**RHTO_08027 Acetyl-coenzyme A synthetase in Rhodotorula toruloides**

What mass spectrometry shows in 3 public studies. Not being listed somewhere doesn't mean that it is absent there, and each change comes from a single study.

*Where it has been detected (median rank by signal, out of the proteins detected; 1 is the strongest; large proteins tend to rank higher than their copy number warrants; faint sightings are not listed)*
• cultured cells	no. 380 of 2800 (3 studies, 370 to 490)

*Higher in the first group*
• 120 h stationary phase vs 48 h exponential phase [Rhodotorula toruloides cells grown on xylose in batch bioreactors]: 2x (n=3)
• 168 h late stationary phase vs 48 h exponential phase [Rhodotorula toruloides cells grown on xylose in batch bioreactors]: 2.2x (n=3)

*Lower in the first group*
• adapted strain with 20 mmol/L H2O2 (171 h) vs parental strain without H2O2 (168 h), both in late stationary phase [Rhodotorula toruloides cells grown on xylose in batch bioreactors]: 1.5x (n=3)